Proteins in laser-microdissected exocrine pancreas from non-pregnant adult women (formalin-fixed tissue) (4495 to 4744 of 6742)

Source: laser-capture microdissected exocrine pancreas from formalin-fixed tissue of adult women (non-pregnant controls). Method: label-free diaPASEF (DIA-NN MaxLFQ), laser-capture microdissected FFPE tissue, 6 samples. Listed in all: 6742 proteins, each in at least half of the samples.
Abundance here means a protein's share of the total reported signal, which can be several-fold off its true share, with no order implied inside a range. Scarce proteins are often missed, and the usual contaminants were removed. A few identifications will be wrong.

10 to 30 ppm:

| Gene | Protein id |
| --- | --- |
| AAMP | Q13685 |
| ACAD10 | Q6JQN1 |
| ACSF2 | Q96CM8 |
| ACYP1 | P07311 |
| ADI1 | Q9BV57 |
| AGPAT5 | Q9NUQ2 |
| AGPS | O00116 |
| AMACR | Q9UHK6 |
| AMPD3 | Q01432 |
| ANK2 | Q01484 |
| AP3S2 | P59780 |
| ARMCX2 | Q7L311 |
| ASAP1 | Q9ULH1 |
| ASCC1 | Q8N9N2 |
| ATE1 | O95260 |
| ATG16L1 | Q676U5 |
| ATG2B | Q96BY7 |
| ATP6V0A2 | Q9Y487 |
| BCAS3 | Q9H6U6 |
| BICDL2 | A1A5D9 |
| BORCS8 | Q96FH0 |
| BPGM | P07738 |
| BRAF | P15056 |
| BTN2A1 | Q7KYR7 |
| CAMK2G | Q13555 |
| CASP4 | P49662 |
| CCDC126 | Q96EE4 |
| CCDC149 | Q6ZUS6 |
| CCDC50 | Q8IVM0 |
| CDK12 | Q9NYV4 |
| CDK5 | Q00535 |
| CDK7 | P50613 |
| CDKAL1 | Q5VV42 |
| CEACAM1 | P13688 |
| CFD | P00746 |
| CHD1L | Q86WJ1 |
| CHUK | O15111 |
| CNOT6L | Q96LI5 |
| CNOT7 | Q9UIV1 |
| COMMD8 | Q9NX08 |
| CPM | P14384 |
| CRADD | P78560 |
| CRPPA | A4D126 |
| CSTF2T | Q9H0L4 |
| CTNND2 | Q9UQB3 |
| CTSL | P07711 |
| CTU2 | Q2VPK5 |
| CXXC1 | Q9P0U4 |
| CYBA | P13498 |
| CYP27A1 | Q02318 |
| DCAF1 | Q9Y4B6 |
| DDX49 | Q9Y6V7 |
| DGKA | P23743 |
| DMXL1 | Q9Y485 |
| DOCK9 | Q9BZ29 |
| DOP1B | Q9Y3R5 |
| DROSHA | Q9NRR4 |
| EDEM3 | Q9BZQ6 |
| EIF2AK4 | Q9P2K8 |
| EIF4G3 | O43432 |
| EMSY | Q7Z589 |
| ENPEP | Q07075 |
| EOGT | Q5NDL2 |
| EP300 | Q09472 |
| EPM2AIP1 | Q7L775 |
| EPS8 | Q12929 |
| FAM171A2 | A8MVW0 |
| FAM8A1 | Q9UBU6 |
| FDFT1 | P37268 |
| FGGY | Q96C11 |
| FHIP1A | Q05DH4 |
| FIG4 | Q92562 |
| FMNL2 | Q96PY5 |
| FNBP1L | Q5T0N5 |
| FNDC3B | Q53EP0 |
| FREM2 | Q5SZK8 |
| FRG1 | Q14331 |
| GABPA | Q06546 |
| GALNS | P34059 |
| GCFC2 | P16383 |
| GDPGP1 | Q6ZNW5 |
| GIMAP1 | Q8WWP7 |
| GLT8D1 | Q68CQ7 |
| GNPTG | Q9UJJ9 |
| GPC1 | P35052 |
| GUCY1B1 | Q02153 |
| HAL | P42357 |
| HDAC4 | P56524 |
| HLA-C | P10321 |
| HLTF | Q14527 |
| HPS6 | Q86YV9 |
| HS6ST1 | O60243 |
| HSCB | Q8IWL3 |
| ICAM1 | P05362 |
| IKBIP | Q70UQ0 |
| IKBKB | O14920 |
| INTS9 | Q9NV88 |
| IRF2BP2 | Q7Z5L9 |
| ITM2A | O43736 |
| KAT8 | Q9H7Z6 |
| KEAP1 | Q14145 |
| KIAA0319L | Q8IZA0 |
| KYAT1 | Q16773 |
| LEMD3 | Q9Y2U8 |
| LPCAT2 | Q7L5N7 |
| LYAR | Q9NX58 |
| MAP3K5 | Q99683 |
| MAST3 | O60307 |
| MAST4 | O15021 |
| MBD2 | Q9UBB5 |
| MECOM | Q03112 |
| MED15 | Q96RN5 |
| METTL3 | Q86U44 |
| MICAL3 | Q7RTP6 |
| MICALL1 | Q8N3F8 |
| MOB1B/MOB1A | Q7L9L4 |
| MON1B | Q7L1V2 |
| MRPL16 | Q9NX20 |
| MRPL28 | Q13084 |
| MRPL44 | Q9H9J2 |
| MRPL49 | Q13405 |
| MT-ND5 | P03915 |
| MTIF3 | Q9H2K0 |
| MTMR6 | Q9Y217 |
| MTUS2 | Q5JR59 |
| MTX3 | Q5HYI7 |
| MYCBP2 | O75592 |
| MYO1F | O00160 |
| NAT1 | P18440 |
| NCAM1 | P13591 |
| NDUFS6 | O75380 |
| NEU1 | Q99519 |
| NHLRC3 | Q5JS37 |
| NKIRAS2 | Q9NYR9 |
| NR3C1 | P04150 |
| NTHL1 | P78549 |
| NUDCD3 | Q8IVD9 |
| NUDT18 | Q6ZVK8 |
| NUP50 | Q9UKX7 |
| P2RX4 | Q99571 |
| PACS2 | Q86VP3 |
| PARN | O95453 |
| PATL1 | Q86TB9 |
| PDZK1 | Q5T2W1 |
| PEX3 | P56589 |
| PHACTR4 | Q8IZ21 |
| PHRF1 | Q9P1Y6 |
| PI4KB | Q9UBF8 |
| PIK3R2 | O00459 |
| PIP4K2A | P48426 |
| PJA1 | Q8NG27 |
| PLCG2 | P16885 |
| PLEKHG3 | A1L390 |
| PLG | P00747 |
| PNPLA7 | Q6ZV29 |
| POLR1A | O95602 |
| POLR3F | Q9H1D9 |
| POMGNT1 | Q8WZA1 |
| PPIL2 | Q13356 |
| PPP1R18 | Q6NYC8 |
| PPP4R3A | Q6IN85 |
| PPWD1 | Q96BP3 |
| PRKAB2 | O43741 |
| PRKD2 | Q9BZL6 |
| PRPF38A | Q8NAV1 |
| PTPN12 | Q05209 |
| PTPN9 | P43378 |
| QRICH1 | Q2TAL8 |
| RAB24 | Q969Q5 |
| RAB32 | Q13637 |
| RABGEF1 | Q9UJ41 |
| RASA1 | P20936 |
| RASEF | Q8IZ41 |
| RBCK1 | Q9BYM8 |
| RBM34 | P42696 |
| RBM6 | P78332 |
| RBPJL | Q9UBG7 |
| RCOR1 | Q9UKL0 |
| RCOR3 | Q9P2K3 |
| REEP3 | Q6NUK4 |
| REEP4 | Q9H6H4 |
| RGL2 | O15211 |
| RIN1 | Q13671 |
| RING1 | Q06587 |
| RIPOR1 | Q6ZS17 |
| RMND5A | Q9H871 |
| RPS6KB1 | P23443 |
| S100A16 | Q96FQ6 |
| SAMD4B | Q5PRF9 |
| SAV1 | Q9H4B6 |
| SCPEP1 | Q9HB40 |
| SDC2 | P34741 |
| SDHAF1 | A6NFY7 |
| SENP3 | Q9H4L4 |
| SH3TC1 | Q8TE82 |
| SLC35B3 | Q9H1N7 |
| SLC67A1 | Q96BI1 |
| SLMAP | Q14BN4 |
| SMYD3 | Q9H7B4 |
| SPAG7 | O75391 |
| SPART | Q8N0X7 |
| SPATS2L | Q9NUQ6 |
| SRSF4 | Q08170 |
| STX10 | O60499 |
| SYBU | Q9NX95 |
| SYNJ2 | O15056 |
| TACC2 | O95359 |
| TAF9B | Q9HBM6 |
| TARS3 | A2RTX5 |
| TBC1D10A | Q9BXI6 |
| TBC1D13 | Q9NVG8 |
| TBC1D5 | Q92609 |
| TEAD1 | P28347 |
| TENT5C | Q5VWP2 |
| TEX2 | Q8IWB9 |
| TGOLN2 | O43493 |
| THOC5 | Q13769 |
| THTPA | Q9BU02 |
| TLCD4 | Q96MV1 |
| TMED8 | Q6PL24 |
| TMEM168 | Q9H0V1 |
| TNPO2 | O14787 |
| TOMM7 | Q9P0U1 |
| TP53BP2 | Q13625 |
| TPRG1L | Q5T0D9 |
| TRAF2 | Q12933 |
| TRIM3 | O75382 |
| TSC2 | P49815 |
| TUBB2B | Q9BVA1 |
| TYW5 | A2RUC4 |
| UBE2B | P63146 |
| UBE4B | O95155 |
| UBP1 | Q9NZI7 |
| UBQLN2 | Q9UHD9 |
| UGT2B17/UGT2B15 | O75795 |
| UQCC1 | Q9NVA1 |
| USP11 | P51784 |
| UTP4 | Q969X6 |
| VPS8 | Q8N3P4 |
| WASHC2C | Q9Y4E1 |
| WDR33 | Q9C0J8 |
| WDR5 | P61964 |
| WDR70 | Q9NW82 |
| XPO4 | Q9C0E2 |
| YIF1A | O95070 |
| YJU2 | Q9BW85 |
| YTHDF2 | Q9Y5A9 |
| ZC3H18 | Q86VM9 |
| ZC3HC1 | Q86WB0 |
| ZMYND8 | Q9ULU4 |